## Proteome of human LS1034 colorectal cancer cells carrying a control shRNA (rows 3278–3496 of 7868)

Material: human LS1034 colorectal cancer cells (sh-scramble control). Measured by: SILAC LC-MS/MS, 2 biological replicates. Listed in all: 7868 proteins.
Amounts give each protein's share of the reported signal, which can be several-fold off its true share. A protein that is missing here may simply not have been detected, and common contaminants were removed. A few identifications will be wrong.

3278. WDR4, tRNA (guanine-N(7)-)-methyltransferase non-catalytic subunit WDR4 [P57081] [34 ppm]
3279. DLGAP5, Disks large-associated protein 5 [Q15398] [34 ppm]
3280. SURF6, Surfeit locus protein 6 [O75683] [34 ppm]
3281. ACSF2, Medium-chain acyl-CoA ligase ACSF2, mitochondrial [Q96CM8] [34 ppm]
3282. ITSN2, Intersectin-2 [Q9NZM3] [34 ppm]
3283. PRCP, Lysosomal Pro-X carboxypeptidase [P42785] [33 ppm]
3284. SPATA20, Spermatogenesis-associated protein 20 [Q8TB22] [33 ppm]
3285. ACSF3, Malonate--CoA ligase ACSF3, mitochondrial [Q4G176] [33 ppm]
3286. SLC7A5, Large neutral amino acids transporter small subunit 1 [Q01650] [33 ppm]
3287. CD151, CD151 antigen [P48509] [33 ppm]
3288. NDUFB9, NADH dehydrogenase [ubiquinone] 1 beta subcomplex subunit 9 [Q9Y6M9] [33 ppm]
3289. DENR, Density-regulated protein [O43583] [33 ppm]
3290. NSD2, Histone-lysine N-methyltransferase NSD2 [O96028] [33 ppm]
3291. C8orf82, UPF0598 protein C8orf82 [Q6P1X6] [33 ppm]
3292. SPEN, Msx2-interacting protein [Q96T58] [33 ppm]
3293. TRAPPC3, Trafficking protein particle complex subunit 3 [O43617] [33 ppm]
3294. ATP6V0A2, V-type proton ATPase 116 kDa subunit a 2 [Q9Y487] [33 ppm]
3295. DHX16, Pre-mRNA-splicing factor ATP-dependent RNA helicase DHX16 [O60231] [33 ppm]
3296. CGGBP1, CGG triplet repeat-binding protein 1 [Q9UFW8] [33 ppm]
3297. PPM1B, Protein phosphatase 1B [O75688] [33 ppm]
3298. CENPB, Major centromere autoantigen B [P07199] [33 ppm]
3299. TAPBPL, Tapasin-related protein [Q9BX59] [33 ppm]
3300. S100A8, Protein S100-A8 [P05109] [33 ppm]
3301. POLR2C, DNA-directed RNA polymerase II subunit RPB3 [P19387] [33 ppm]
3302. ACOT1/ACOT2, Acyl-coenzyme A thioesterase 1 [Q86TX2] [33 ppm]
3303. MIEN1, Migration and invasion enhancer 1 [Q9BRT3] [33 ppm]
3304. APLP2, Amyloid beta precursor like protein 2 [Q06481] [33 ppm]
3305. PDK3, [Pyruvate dehydrogenase (acetyl-transferring)] kinase isozyme 3, mitochondrial [Q15120] [33 ppm]
3306. CENPV, Centromere protein V [Q7Z7K6] [33 ppm]
3307. PLEKHA7, Pleckstrin homology domain-containing family A member 7 [Q6IQ23] [33 ppm]
3308. CCNK, Cyclin-K [O75909] [33 ppm]
3309. CCDC9, Coiled-coil domain-containing protein 9 [Q9Y3X0] [33 ppm]
3310. LAMTOR3, Ragulator complex protein LAMTOR3 [Q9UHA4] [33 ppm]
3311. SORBS3, Vinexin [O60504] [33 ppm]
3312. NOP53, Ribosome biogenesis protein NOP53 [Q9NZM5] [33 ppm]
3313. GUF1, Translation factor GUF1, mitochondrial [Q8N442] [33 ppm]
3314. UBLCP1, Ubiquitin-like domain-containing CTD phosphatase 1 [Q8WVY7] [33 ppm]
3315. NAXD, ATP-dependent (S)-NAD(P)H-hydrate dehydratase [Q8IW45] [33 ppm]
3316. MSH3, DNA mismatch repair protein Msh3 [P20585] [33 ppm]
3317. CUX1, Homeobox protein cut-like 1 [P39880] [33 ppm]
3318. DDX51, ATP-dependent RNA helicase DDX51 [Q8N8A6] [33 ppm]
3319. SIPA1L3, Signal-induced proliferation-associated 1-like protein 3 [O60292] [33 ppm]
3320. THOC5, THO complex subunit 5 [Q13769] [33 ppm]
3321. CRK, Adapter molecule crk [P46108] [33 ppm]
3322. PRMT7, Protein arginine N-methyltransferase 7 [Q9NVM4] [33 ppm]
3323. PRIM1, DNA primase small subunit [P49642] [33 ppm]
3324. TTC27, Tetratricopeptide repeat protein 27 [Q6P3X3] [33 ppm]
3325. ENSA, Alpha-endosulfine [O43768] [33 ppm]
3326. NSUN4, 5-cytosine rRNA methyltransferase NSUN4 [Q96CB9] [33 ppm]
3327. PHF8, Histone lysine demethylase PHF8 [Q9UPP1] [33 ppm]
3328. REEP4, Receptor expression-enhancing protein 4 [Q9H6H4] [33 ppm]
3329. WIZ, Protein Wiz [O95785] [33 ppm]
3330. NDUFA6, NADH dehydrogenase [ubiquinone] 1 alpha subcomplex subunit 6 [P56556] [33 ppm]
3331. ECE1, Endothelin-converting enzyme 1 [P42892] [33 ppm]
3332. TOR3A, Torsin-3A [Q9H497] [33 ppm]
3333. PYCR2, Pyrroline-5-carboxylate reductase 2 [Q96C36] [33 ppm]
3334. KIF2A, Kinesin-like protein KIF2A [O00139] [33 ppm]
3335. PIN1, Peptidyl-prolyl cis-trans isomerase NIMA-interacting 1 [Q13526] [33 ppm]
3336. MVK, Mevalonate kinase [Q03426] [33 ppm]
3337. ELMOD2, ELMO domain-containing protein 2 [Q8IZ81] [33 ppm]
3338. MRPL43, Large ribosomal subunit protein mL43 [Q8N983] [33 ppm]
3339. LSM4, U6 snRNA-associated Sm-like protein LSm4 [Q9Y4Z0] [33 ppm]
3340. FNDC3B, Fibronectin type III domain-containing protein 3B [Q53EP0] [32 ppm]
3341. GPATCH8, G patch domain-containing protein 8 [Q9UKJ3] [32 ppm]
3342. RAD51, DNA repair protein RAD51 homolog 1 [Q06609] [32 ppm]
3343. ARPP19, cAMP-regulated phosphoprotein 19 [P56211] [32 ppm]
3344. EXOC6, Exocyst complex component 6 [Q8TAG9] [32 ppm]
3345. UBAC2, Ubiquitin-associated domain-containing protein 2 [Q8NBM4] [32 ppm]
3346. MCAT, Malonyl-CoA-acyl carrier protein transacylase, mitochondrial [Q8IVS2] [32 ppm]
3347. RIDA, 2-iminobutanoate/2-iminopropanoate deaminase [P52758] [32 ppm]
3348. RPA3, Replication protein A 14 kDa subunit [P35244] [32 ppm]
3349. GALNT5, Polypeptide N-acetylgalactosaminyltransferase 5 [Q7Z7M9] [32 ppm]
3350. PWP1, Periodic tryptophan protein 1 homolog [Q13610] [32 ppm]
3351. CMSS1, Protein CMSS1 [Q9BQ75] [32 ppm]
3352. EGLN1, Egl nine homolog 1 [Q9GZT9] [32 ppm]
3353. PPP1R10, Serine/threonine-protein phosphatase 1 regulatory subunit 10 [Q96QC0] [32 ppm]
3354. TRIM26, Tripartite motif-containing protein 26 [Q12899] [32 ppm]
3355. CWF19L1, CWF19-like protein 1 [Q69YN2] [32 ppm]
3356. MORF4L2, Mortality factor 4-like protein 2 [Q15014] [32 ppm]
3357. HSPA4L, Heat shock 70 kDa protein 4L [O95757] [32 ppm]
3358. NEMF, Ribosome quality control complex subunit NEMF [O60524] [32 ppm]
3359. MED17, Mediator of RNA polymerase II transcription subunit 17 [Q9NVC6] [32 ppm]
3360. LYPLAL1, Lysophospholipase-like protein 1 [Q5VWZ2] [32 ppm]
3361. RHOT1, Mitochondrial Rho GTPase 1 [Q8IXI2] [32 ppm]
3362. DNAJC19, Mitochondrial import inner membrane translocase subunit TIM14 [Q96DA6] [32 ppm]
3363. MRPL24, Large ribosomal subunit protein uL24m [Q96A35] [32 ppm]
3364. OCRL, Inositol polyphosphate 5-phosphatase OCRL [Q01968] [32 ppm]
3365. METTL13, eEF1A lysine and N-terminal methyltransferase [Q8N6R0] [32 ppm]
3366. ATRIP, ATR-interacting protein [Q8WXE1] [32 ppm]
3367. DLG3, Disks large homolog 3 [Q92796] [32 ppm]
3368. GM2A, Ganglioside GM2 activator [P17900] [32 ppm]
3369. GPT2, Alanine aminotransferase 2 [Q8TD30] [32 ppm]
3370. PDHX, Pyruvate dehydrogenase protein X component, mitochondrial [O00330] [32 ppm]
3371. HSDL1, Inactive hydroxysteroid dehydrogenase-like protein 1 [Q3SXM5] [32 ppm]
3372. LUZP1, Leucine zipper protein 1 [Q86V48] [32 ppm]
3373. RALA, Ras-related protein Ral-A [P11233] [32 ppm]
3374. PPP4R1, Serine/threonine-protein phosphatase 4 regulatory subunit 1 [Q8TF05] [32 ppm]
3375. DUSP12, Dual specificity protein phosphatase 12 [Q9UNI6] [32 ppm]
3376. ANXA9, Annexin A9 [O76027] [32 ppm]
3377. HMGCR, 3-hydroxy-3-methylglutaryl-coenzyme A reductase [P04035] [32 ppm]
3378. PDE2A, cGMP-dependent 3',5'-cyclic phosphodiesterase [O00408] [32 ppm]
3379. DCTN3, Dynactin subunit 3 [O75935] [31 ppm]
3380. ANKS4B, Ankyrin repeat and SAM domain-containing protein 4B [Q8N8V4] [31 ppm]
3381. FAM136A, Protein FAM136A [Q96C01] [31 ppm]
3382. SAP30BP, SAP30-binding protein [Q9UHR5] [31 ppm]
3383. ASPSCR1, Tether containing UBX domain for GLUT4 [Q9BZE9] [31 ppm]
3384. RAVER1, Ribonucleoprotein PTB-binding 1 [Q8IY67] [31 ppm]
3385. NDUFA2, NADH dehydrogenase [ubiquinone] 1 alpha subcomplex subunit 2 [O43678] [31 ppm]
3386. NUDT15, Nucleotide triphosphate diphosphatase NUDT15 [Q9NV35] [31 ppm]
3387. RAD18, E3 ubiquitin-protein ligase RAD18 [Q9NS91] [31 ppm]
3388. FUCA1, Tissue alpha-L-fucosidase [P04066] [31 ppm]
3389. MICAL3, [F-actin]-monooxygenase MICAL3 [Q7RTP6] [31 ppm]
3390. BRD2, Bromodomain-containing protein 2 [P25440] [31 ppm]
3391. DDX50, ATP-dependent RNA helicase DDX50 [Q9BQ39] [31 ppm]
3392. ARPIN, Arpin [Q7Z6K5] [31 ppm]
3393. VPS41, Vacuolar protein sorting-associated protein 41 homolog [P49754] [31 ppm]
3394. SLC39A14, Metal cation symporter ZIP14 [Q15043] [31 ppm]
3395. QRICH1, Transcriptional regulator QRICH1 [Q2TAL8] [31 ppm]
3396. ARHGAP32, Rho GTPase-activating protein 32 [A7KAX9] [31 ppm]
3397. PTTG1IP, Pituitary tumor-transforming gene 1 protein-interacting protein [P53801] [31 ppm]
3398. WDR74, WD repeat-containing protein 74 [Q6RFH5] [31 ppm]
3399. PTPRJ, Receptor-type tyrosine-protein phosphatase eta [Q12913] [31 ppm]
3400. FAM210A, Protein FAM210A [Q96ND0] [31 ppm]
3401. NDUFA11, NADH dehydrogenase [ubiquinone] 1 alpha subcomplex subunit 11 [Q86Y39] [31 ppm]
3402. RTKN, Rhotekin [Q9BST9] [31 ppm]
3403. SURF1, Surfeit locus protein 1 [Q15526] [31 ppm]
3404. NECTIN2, Nectin-2 [Q92692] [31 ppm]
3405. ARG1, Arginase-1 [P05089] [31 ppm]
3406. APPL2, DCC-interacting protein 13-beta [Q8NEU8] [31 ppm]
3407. CSNK1D, Casein kinase I isoform delta [P48730] [31 ppm]
3408. UBASH3B, Ubiquitin-associated and SH3 domain-containing protein B [Q8TF42] [31 ppm]
3409. SMARCB1, SWI/SNF-related matrix-associated actin-dependent regulator of chromatin subfamily B member 1 [Q12824] [31 ppm]
3410. KNL1, Outer kinetochore KNL1 complex subunit KNL1 [Q8NG31] [31 ppm]
3411. ANAPC5, Anaphase-promoting complex subunit 5 [Q9UJX4] [31 ppm]
3412. MRPL49, Large ribosomal subunit protein mL49 [Q13405] [31 ppm]
3413. PPP1R13L, RelA-associated inhibitor [Q8WUF5] [31 ppm]
3414. TNFRSF10B, Tumor necrosis factor receptor superfamily member 10B [O14763] [31 ppm]
3415. MRPL18, Large ribosomal subunit protein uL18m [Q9H0U6] [31 ppm]
3416. CCDC90B, Coiled-coil domain-containing protein 90B, mitochondrial [Q9GZT6] [31 ppm]
3417. ABHD6, Monoacylglycerol lipase ABHD6 [Q9BV23] [31 ppm]
3418. RRP7A, Ribosomal RNA-processing protein 7 homolog A [Q9Y3A4] [31 ppm]
3419. NOA1, Nitric oxide-associated protein 1 [Q8NC60] [31 ppm]
3420. MICAL2, [F-actin]-monooxygenase MICAL2 [O94851] [31 ppm]
3421. CHD8, Chromodomain-helicase-DNA-binding protein 8 [Q9HCK8] [31 ppm]
3422. ECI2, Enoyl-CoA delta isomerase 2 [O75521] [31 ppm]
3423. CARMIL1, F-actin-uncapping protein LRRC16A [Q5VZK9] [31 ppm]
3424. MAPK13, Mitogen-activated protein kinase 13 [O15264] [31 ppm]
3425. LEMD2, LEM domain-containing protein 2 [Q8NC56] [31 ppm]
3426. DOCK1, Dedicator of cytokinesis protein 1 [Q14185] [31 ppm]
3427. MBD2, Methyl-CpG-binding domain protein 2 [Q9UBB5] [31 ppm]
3428. CFDP1, Craniofacial development protein 1 [Q9UEE9] [31 ppm]
3429. LSM6, U6 snRNA-associated Sm-like protein LSm6 [P62312] [30 ppm]
3430. TNS4, Tensin-4 [Q8IZW8] [30 ppm]
3431. UTP3, Something about silencing protein 10 [Q9NQZ2] [30 ppm]
3432. MEPCE, 7SK snRNA methylphosphate capping enzyme [Q7L2J0] [30 ppm]
3433. FIBP, Acidic fibroblast growth factor intracellular-binding protein [O43427] [30 ppm]
3434. ATP7B, Copper-transporting ATPase 2 [P35670] [30 ppm]
3435. MALT1, Mucosa-associated lymphoid tissue lymphoma translocation protein 1 [Q9UDY8] [30 ppm]
3436. DIS3L2, DIS3-like exonuclease 2 [Q8IYB7] [30 ppm]
3437. LAS1L, Ribosomal biogenesis protein LAS1L [Q9Y4W2] [30 ppm]
3438. NDUFA8, NADH dehydrogenase [ubiquinone] 1 alpha subcomplex subunit 8 [P51970] [30 ppm]
3439. C6orf132, Uncharacterized protein C6orf132 [Q5T0Z8] [30 ppm]
3440. IFIH1, Interferon-induced helicase C domain-containing protein 1 [Q9BYX4] [30 ppm]
3441. SF3B4, Splicing factor 3B subunit 4 [Q15427] [30 ppm]
3442. FANCD2, Fanconi anemia group D2 protein [Q9BXW9] [30 ppm]
3443. DUSP23, Dual specificity protein phosphatase 23 [Q9BVJ7] [30 ppm]
3444. COPS7B, COP9 signalosome complex subunit 7b [Q9H9Q2] [30 ppm]
3445. HACL1, 2-hydroxyacyl-CoA lyase 1 [Q9UJ83] [30 ppm]
3446. TNS3, Tensin-3 [Q68CZ2] [30 ppm]
3447. INPP5D, Phosphatidylinositol 3,4,5-trisphosphate 5-phosphatase 1 [Q92835] [30 ppm]
3448. PLPP2, Phospholipid phosphatase 2 [O43688] [30 ppm]
3449. EIF2AK4, eIF-2-alpha kinase GCN2 [Q9P2K8] [30 ppm]
3450. EHBP1L1, EH domain-binding protein 1-like protein 1 [Q8N3D4] [30 ppm]
3451. CHD2, Chromodomain-helicase-DNA-binding protein 2 [O14647] [30 ppm]
3452. POLR2G, DNA-directed RNA polymerase II subunit RPB7 [P62487] [30 ppm]
3453. CNOT7, CCR4-NOT transcription complex subunit 7 [Q9UIV1] [30 ppm]
3454. RANBP6, Ran-binding protein 6 [O60518] [30 ppm]
3455. RPP30, Ribonuclease P protein subunit p30 [P78346] [30 ppm]
3456. MPP7, MAGUK p55 subfamily member 7 [Q5T2T1] [30 ppm]
3457. MPZL1, Myelin protein zero-like protein 1 [O95297] [30 ppm]
3458. QSOX1, Sulfhydryl oxidase 1 [O00391] [30 ppm]
3459. APIP, Methylthioribulose-1-phosphate dehydratase [Q96GX9] [30 ppm]
3460. SF3B5, Splicing factor 3B subunit 5 [Q9BWJ5] [30 ppm]
3461. SNAP23, Synaptosomal-associated protein 23 [O00161] [30 ppm]
3462. PEF1, Peflin [Q9UBV8] [30 ppm]
3463. OS9, Protein OS-9 [Q13438] [30 ppm]
3464. RIN1, Ras and Rab interactor 1 [Q13671] [30 ppm]
3465. PEX1, Peroxisomal ATPase PEX1 [O43933] [30 ppm]
3466. UGT8, 2-hydroxyacylsphingosine 1-beta-galactosyltransferase [Q16880] [30 ppm]
3467. VPS37B, Vacuolar protein sorting-associated protein 37B [Q9H9H4] [30 ppm]
3468. ARIH2, E3 ubiquitin-protein ligase ARIH2 [O95376] [30 ppm]
3469. PPP1R8, Nuclear inhibitor of protein phosphatase 1 [Q12972] [30 ppm]
3470. FHIP2A, FHF complex subunit HOOK interacting protein 2A [Q5W0V3] [30 ppm]
3471. SLC12A4, Solute carrier family 12 member 4 [Q9UP95] [30 ppm]
3472. MYO5A, Unconventional myosin-Va [Q9Y4I1] [30 ppm]
3473. TMED1, Transmembrane emp24 domain-containing protein 1 [Q13445] [30 ppm]
3474. CBX1, Chromobox protein homolog 1 [P83916] [30 ppm]
3475. YTHDF3, YTH domain-containing family protein 3 [Q7Z739] [30 ppm]
3476. CLIC4, Chloride intracellular channel protein 4 [Q9Y696] [30 ppm]
3477. SIGIRR, Single Ig IL-1-related receptor [Q6IA17] [30 ppm]
3478. EFNB1, Ephrin-B1 [P98172] [30 ppm]
3479. PPP1R21, Protein phosphatase 1 regulatory subunit 21 [Q6ZMI0] [30 ppm]
3480. OSBPL2, Oxysterol-binding protein-related protein 2 [Q9H1P3] [30 ppm]
3481. CLPTM1, Putative lipid scramblase CLPTM1 [O96005] [29 ppm]
3482. METTL14, N(6)-adenosine-methyltransferase non-catalytic subunit METTL14 [Q9HCE5] [29 ppm]
3483. UBXN7, UBX domain-containing protein 7 [O94888] [29 ppm]
3484. KNOP1, Lysine-rich nucleolar protein 1 [Q1ED39] [29 ppm]
3485. TEP1, Telomerase protein component 1 [Q99973] [29 ppm]
3486. CLU, Clusterin [P10909] [29 ppm]
3487. CDK5, Cyclin-dependent kinase 5 [Q00535] [29 ppm]
3488. SAAL1, Protein SAAL1 [Q96ER3] [29 ppm]
3489. GTF2E2, Transcription initiation factor IIE subunit beta [P29084] [29 ppm]
3490. FDX1, Adrenodoxin, mitochondrial [P10109] [29 ppm]
3491. PVR, Poliovirus receptor [P15151] [29 ppm]
3492. NPC1, NPC intracellular cholesterol transporter 1 [O15118] [29 ppm]
3493. BCKDHA, 2-oxoisovalerate dehydrogenase subunit alpha, mitochondrial [P12694] [29 ppm]
3494. NDUFB11, NADH dehydrogenase [ubiquinone] 1 beta subcomplex subunit 11, mitochondrial [Q9NX14] [29 ppm]
3495. MORC2, ATPase MORC2 [Q9Y6X9] [29 ppm]
3496. NCBP2, Nuclear cap-binding protein subunit 2 [P52298] [29 ppm]